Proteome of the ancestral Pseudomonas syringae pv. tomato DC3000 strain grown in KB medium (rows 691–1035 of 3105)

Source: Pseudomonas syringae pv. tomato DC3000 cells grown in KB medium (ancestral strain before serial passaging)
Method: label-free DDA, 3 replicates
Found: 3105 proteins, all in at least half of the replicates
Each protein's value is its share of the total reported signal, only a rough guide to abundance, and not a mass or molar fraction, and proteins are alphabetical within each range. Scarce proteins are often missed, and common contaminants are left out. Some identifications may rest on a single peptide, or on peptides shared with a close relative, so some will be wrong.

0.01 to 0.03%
gene_or_accession	description
acsA	Acetyl-coenzyme A synthetase
aguA	Agmatine deiminase
alaS	Alanine--tRNA ligase
anmK	Anhydro-N-acetylmuramic acid kinase
apaG	Protein ApaG
argA	Amino-acid acetyltransferase
argF	Ornithine carbamoyltransferase
argG	Argininosuccinate synthase
argS	Arginine--tRNA ligase
aroB	3-dehydroquinate synthase
astE	Succinylglutamate desuccinylase
cheB1	Protein-glutamate methylesterase/protein-glutamine glutaminase 1
coq7	3-demethoxyubiquinol 3-hydroxylase
dadA	D-amino acid dehydrogenase
dapF	Diaminopimelate epimerase
darP	Dual-action ribosomal maturation protein DarP
der	GTPase Der
dut	Deoxyuridine 5'-triphosphate nucleotidohydrolase
fabA	3-hydroxydecanoyl-[acyl-carrier-protein] dehydratase
gcvT	Aminomethyltransferase
glcB1	Malate synthase G 1
glmM	Phosphoglucosamine mutase
gpsA	Glycerol-3-phosphate dehydrogenase [NAD(P)+]
hisB	Imidazoleglycerol-phosphate dehydratase
hisE	Phosphoribosyl-ATP pyrophosphatase
hisG	ATP phosphoribosyltransferase
hldE	Bifunctional protein HldE
hscA	Chaperone protein HscA homolog
hutH	Histidine ammonia-lyase
ihfB	Integration host factor subunit beta
ileS	Isoleucine--tRNA ligase
iscS	Cysteine desulfurase IscS
ispF	2-C-methyl-D-erythritol 2,4-cyclodiphosphate synthase
ispG	4-hydroxy-3-methylbut-2-en-1-yl diphosphate synthase (flavodoxin)
lipA	Lipoyl synthase
lysS	Lysine--tRNA ligase
maf-1	7-methyl-GTP pyrophosphatase
metE	5-methyltetrahydropteroyltriglutamate--homocysteine methyltransferase
mltF	Membrane-bound lytic murein transglycosylase F
msrA	Peptide methionine sulfoxide reductase MsrA
murE	UDP-N-acetylmuramoyl-L-alanyl-D-glutamate--2,6-diaminopimelate ligase
mutL	DNA mismatch repair protein MutL
nadE	NH(3)-dependent NAD(+) synthetase
nuoC	NADH-quinone oxidoreductase subunit C/D
panC	Pantothenate synthetase
PSPTOA0015	
PSPTOA0057	
PSPTO_0004	
PSPTO_0069	
PSPTO_0070	NAD-dependent epimerase/dehydratase domain-containing protein
PSPTO_0091	(S)-ureidoglycine aminohydrolase cupin domain-containing protein
PSPTO_0100	
PSPTO_0103	
PSPTO_0127	
PSPTO_0166	Glycine/betaine family, ABC transporter, substrate-binding protein
PSPTO_0167	Uncharacterized protein
PSPTO_0173	
PSPTO_0176	LysM domain protein
PSPTO_0187	HdtS protein
PSPTO_0200	ATP-grasp domain-containing protein
PSPTO_0203	cysteine synthase
PSPTO_0229	
PSPTO_0232	Uncharacterized protein
PSPTO_0237	
PSPTO_0308	
PSPTO_0333	Conserved domain protein
PSPTO_0335	histidine kinase
PSPTO_0358	ISPsy6, transposase
PSPTO_0403	Conserved domain protein
PSPTO_0412	Uncharacterized protein
PSPTO_0415	Multidrug transporter
PSPTO_0425	Peptidase M16 C-terminal domain-containing protein
PSPTO_0426	Peptidase, M16 family
PSPTO_0517	Hydrolase, carbon-nitrogen family
PSPTO_0556	Nucleotidyltransferase family protein
PSPTO_0563	Polyamine ABC transporter, periplasmic polyamine-binding protein
PSPTO_0646	
PSPTO_0676	Mechanosensitive ion channel family protein
PSPTO_0686	
PSPTO_0688	Lipoprotein, putative
PSPTO_0692	
PSPTO_0728	Aldehyde dehydrogenase family protein
PSPTO_0732	Uncharacterized protein
PSPTO_0741	Nucleotide pyrophosphohydrolase
PSPTO_0763	
PSPTO_0791	Phosphonate ABC transporter, periplasmic phosphonate-binding protein, putative
PSPTO_0912	Methyl-accepting chemotaxis protein
PSPTO_0915	
PSPTO_0927	Pilin
PSPTO_0933	ATP-grasp domain-containing protein
PSPTO_0947	TIGR00266 family protein
PSPTO_0954	phosphoenolpyruvate--protein phosphotransferase
PSPTO_0964	Alginate biosynthesis transcriptional regulatory protein AlgB
PSPTO_0977	Penicillin-binding protein 1B
PSPTO_0994	Carbonic anhydrase
PSPTO_0998	Protein YjdM
PSPTO_1059	Methyl-accepting chemotaxis protein
PSPTO_1066	Methyl-accepting chemotaxis protein
PSPTO_1077	
PSPTO_1079	
PSPTO_1086	
PSPTO_1107	TPR domain protein
PSPTO_1126	Renalase
PSPTO_1135	Homocysteine S-methyltransferase family protein
PSPTO_1171	Peptidyl-prolyl cis-trans isomerase
PSPTO_1172	Glutathione peroxidase
PSPTO_1178	
PSPTO_1186	Flavodoxin
PSPTO_1244	UPF0246 protein PSPTO_1244
PSPTO_1265	Nucleoid-associated protein PSPTO_1265
PSPTO_1299	
PSPTO_1334	Methyl-accepting chemotaxis protein
PSPTO_1335	Cyclohexadienyl dehydratase, putative
PSPTO_1338	
PSPTO_1365	
PSPTO_1419	
PSPTO_1421	
PSPTO_1424	
PSPTO_1425	
PSPTO_1428	2Fe-2S ferredoxin
PSPTO_1443	Oxaloacetate decarboxylase
PSPTO_1445	Peptidase, M23/M37 family
PSPTO_1470	CBS domain protein
PSPTO_1472	
PSPTO_1479	
PSPTO_1480	
PSPTO_1503	Flavohemoglobin expression-modulating QEGLA motif protein
PSPTO_1541	Zinc metalloprotease
PSPTO_1559	S-formylglutathione hydrolase
PSPTO_1565	
PSPTO_1588	Uncharacterized protein
PSPTO_1600	ABC transporter, periplasmic substrate-binding protein, putative
PSPTO_1630	UPF0270 protein PSPTO_1630
PSPTO_1645	Transcriptional regulator, MarR family
PSPTO_1646	LysM domain protein
PSPTO_1648	
PSPTO_1701	DUF2066 domain-containing protein
PSPTO_1719	Glutathione peroxidase
PSPTO_1741	
PSPTO_1758	Transcriptional regulator, TetR family
PSPTO_1785	Uncharacterized protein
PSPTO_1798	SelT/SelW/SelH family protein
PSPTO_1808	YCII-related domain-containing protein
PSPTO_1815	
PSPTO_1824	DUF2790 domain-containing protein
PSPTO_1841	Threonine aldolase, low-specificity
PSPTO_1847	Transcriptional repressor, putative
PSPTO_1909	Pyrimidine/purine nucleotide 5'-monophosphate nucleosidase
PSPTO_1927	Chemotaxis protein CheV, putative
PSPTO_1931	Nuclear transport factor 2 family protein
PSPTO_1936	
PSPTO_1940	
PSPTO_1958	
PSPTO_1960	Flagellar assembly protein FliH
PSPTO_1963	STAS domain protein
PSPTO_1965	Hpt domain protein
PSPTO_1969	
PSPTO_2016	
PSPTO_2029	Oxidoreductase, zinc-binding protein
PSPTO_2034	GST N-terminal domain-containing protein
PSPTO_2108	PilZ domain-containing protein
PSPTO_2118	Anti-anti-sigma factor, putative
PSPTO_2137	MbtH-like protein
PSPTO_2154	Sulfatase-modifying factor enzyme-like domain-containing protein
PSPTO_2156	Renal dipeptidase family protein
PSPTO_2193	START domain-containing protein
PSPTO_2195	
PSPTO_2207	Lipoprotein, putative
PSPTO_2247	Lipoprotein, putative
PSPTO_2268	Acyl-CoA thioesterase I
PSPTO_2276	
PSPTO_2314	
PSPTO_2331	Deoxyguanosinetriphosphate triphosphohydrolase, putative
PSPTO_2352	
PSPTO_2353	
PSPTO_2366	Lipoprotein, putative
PSPTO_2373	Inosine/uridine-preferring nucleoside hydrolase
PSPTO_2404	Transcriptional regulator, ArsR family
PSPTO_2407	Pyrroline-5-carboxylate reductase catalytic N-terminal domain-containing protein
PSPTO_2446	Metallo-beta-lactamase superfamily protein
PSPTO_2479	Conserved domain protein
PSPTO_2514	Chalcone isomerase domain-containing protein
PSPTO_2647	Uncharacterized protein
PSPTO_2662	D-malate dehydrogenase (decarboxylating)
PSPTO_2669	DUF1330 domain-containing protein
PSPTO_2671	Transcriptional regulator, GntR family
PSPTO_2680	
PSPTO_2701	Fructokinase
PSPTO_2703	
PSPTO_2707	Mannitol ABC transporter, periplasmic mannitol-binding protein
PSPTO_2729	DUF934 domain-containing protein
PSPTO_2737	Enoyl-CoA hydratase/isomerase family protein
PSPTO_2747	
PSPTO_2871	Virulence factor SrfB
PSPTO_2874	PpkA-related protein
PSPTO_2877	Sulfatase-modifying factor enzyme-like domain-containing protein
PSPTO_2998	VirK protein
PSPTO_3024	
PSPTO_3028	
PSPTO_3039	Alcohol dehydrogenase, zinc-containing protein
PSPTO_3106	
PSPTO_3121	
PSPTO_3124	Acetyltransferase, GNAT family
PSPTO_3164	
PSPTO_3173	Uncharacterized protein
PSPTO_3174	DUF883 domain-containing protein
PSPTO_3175	SPOR domain-containing protein
PSPTO_3195	histidine kinase
PSPTO_3229	Filamentous hemagglutinin, intein-containing, putative
PSPTO_3256	Iron ABC transporter, periplasmic iron-binding protein, putative
PSPTO_3264	Hydrolase, alpha/beta fold family
PSPTO_3269	
PSPTO_3360	
PSPTO_3375	
PSPTO_3456	3-oxoadipate CoA-transferase
PSPTO_3490	Sugar ABC transporter, periplasmic sugar-binding protein
PSPTO_3497	
PSPTO_3514	
PSPTO_3515	DUF1653 domain-containing protein
PSPTO_3536	Glycosyl transferase, group 1 family protein PslI
PSPTO_3558	
PSPTO_3579	SCP domain-containing protein
PSPTO_3598	Deferrochelatase
PSPTO_3599	Conserved domain protein
PSPTO_3616	Peptidase C14 caspase domain-containing protein
PSPTO_3676	Ribbon-helix-helix protein CopG domain-containing protein
PSPTO_3687	L-sorbosone dehydrogenase
PSPTO_3700	Oxidoreductase, aldo/keto reductase family
PSPTO_3708	FMN reductase, NADPH-dependent
PSPTO_3783	DUF2491 family protein
PSPTO_3788	
PSPTO_3813	SPOR domain-containing protein
PSPTO_3821	Lipoprotein, putative
PSPTO_3825	
PSPTO_3828	
PSPTO_3844	UPF0434 protein PSPTO_3844
PSPTO_3871	
PSPTO_3873	
PSPTO_3884	Oxidoreductase, zinc-binding protein
PSPTO_3888	HTH cro/C1-type domain-containing protein
PSPTO_3893	Glyoxalase, putative
PSPTO_3901	Aspartyl/asparaginy/proline hydroxylase domain-containing protein
PSPTO_3919	Nitroreductase family protein
PSPTO_3925	Gas vesicle protein, putative
PSPTO_3958	Putative beta-barrel assembly-enhancing protease
PSPTO_3986	HIT domain-containing protein
PSPTO_3992	Bacterial virulence domain-containing protein
PSPTO_4030	Secreted protein
PSPTO_4065	Oxidoreductase, short-chain dehydrogenase/reductase family
PSPTO_4091	ABC transporter, ATP-binding/permease protein
PSPTO_4094	3-oxoacyl-(Acyl-carrier-protein) synthase III, putative
PSPTO_4132	Repressor protein c2, putative
PSPTO_4211	Lipoprotein, putative
PSPTO_4287	Binary cytotoxin component, putative
PSPTO_4299	Uncharacterized protein
PSPTO_4305	Outer membrane efflux protein
PSPTO_4307	
PSPTO_4309	
PSPTO_4414	
PSPTO_4418	
PSPTO_4432	
PSPTO_4434	GTP cyclohydrolase 1 type 2 homolog
PSPTO_4435	Trypsin domain protein
PSPTO_4442	Toluene tolerance protein, putative
PSPTO_4443	STAS domain protein
PSPTO_4453	
PSPTO_4457	
PSPTO_4465	
PSPTO_4478	
PSPTO_4516	Secreted protein
PSPTO_4550	Transcriptional regulator, GntR family
PSPTO_4554	histidine kinase
PSPTO_4559	Dipeptide ABC transporter, periplasmic dipeptide-binding protein
PSPTO_4610	Lipoprotein
PSPTO_4638	
PSPTO_4664	DEAD-box ATP-dependent RNA helicase RhpA
PSPTO_4681	
PSPTO_4710	
PSPTO_4752	Uncharacterized protein
PSPTO_4762	von Willebrand factor type A domain protein
PSPTO_4798	hydroxymethylpyrimidine kinase
PSPTO_4802	Sel1 repeat family protein
PSPTO_4807	Magnesium and cobalt efflux protein CorC
PSPTO_4896	histidine kinase
PSPTO_4936	Methyl-accepting chemotaxis protein
PSPTO_4945	N-acetylmuramoyl-L-alanine amidase AmiC
PSPTO_4946	tRNA threonylcarbamoyladenosine biosynthesis protein TsaE
PSPTO_4956	Molecular chaperone
PSPTO_4960	
PSPTO_4980	Oxidoreductase, FAD-binding protein
PSPTO_4981	Oxidoreductase, aldo/keto reductase family
PSPTO_5024	Potassium efflux system protein KefA, putative
PSPTO_5047	
PSPTO_5074	Tryptophan 2-monooxygenase
PSPTO_5090	ParA family protein
PSPTO_5164	
PSPTO_5179	L-cysteate sulfo-lyase
PSPTO_5191	AcrB/AcrD/AcrF family protein
PSPTO_5193	Efflux transporter, RND family, MFP subunit
PSPTO_5224	UPF0149 protein PSPTO_5224
PSPTO_5230	Flagellar protein FliL
PSPTO_5240	Oxidoreductase, iron-sulfur-binding protein
PSPTO_5279	
PSPTO_5284	
PSPTO_5300	Penicillin amidase family protein
PSPTO_5309	Glutamine synthetase
PSPTO_5325	Glutaredoxin
PSPTO_5328	Peptidase, M23/M37 family
PSPTO_5340	MFS permease-like protein
PSPTO_5379	Putative hydro-lyase PSPTO_5379
PSPTO_5418	Type VI secretion protein IcmF
PSPTO_5421	Lipoprotein, putative
PSPTO_5451	DUF945 domain-containing protein
PSPTO_5453	Oxidoreductase, aldo/keto reductase family
PSPTO_5454	Transcriptional regulator, GntR family
PSPTO_5493	
PSPTO_5494	
PSPTO_5510	
PSPTO_5517	Tim44-like domain-containing protein
PSPTO_5633	DUF3757 domain-containing protein
PSPTO_5634	Aminopeptidase
PSPTO_B0026	HigA2-like helix-turn-helix domain-containing protein
pth	Peptidyl-tRNA hydrolase
purD	Phosphoribosylamine--glycine ligase
pyrF	Orotidine 5'-phosphate decarboxylase
quiP	Acyl-homoserine lactone acylase QuiP
rapA	RNA polymerase-associated protein RapA
recR	Recombination protein RecR
ribA	GTP cyclohydrolase-2
ribH2	6,7-dimethyl-8-ribityllumazine synthase 2
rimP	Ribosome maturation factor RimP
rlmE	Ribosomal RNA large subunit methyltransferase E
rph	Ribonuclease PH
ruvA	Holliday junction branch migration complex subunit RuvA
secA	Protein translocase subunit SecA
sthA	Soluble pyridine nucleotide transhydrogenase
thiC	Phosphomethylpyrimidine synthase
trhO	tRNA uridine(34) hydroxylase
trmB	tRNA (guanine-N(7)-)-methyltransferase
trpA	Tryptophan synthase alpha chain
ttcA	tRNA-cytidine(32) 2-sulfurtransferase
ubiE	Ubiquinone/menaquinone biosynthesis C-methyltransferase UbiE
upp	Uracil phosphoribosyltransferase
uppS	Ditrans,polycis-undecaprenyl-diphosphate synthase ((2E,6E)-farnesyl-diphosphate specific)
yidC	Membrane protein insertase YidC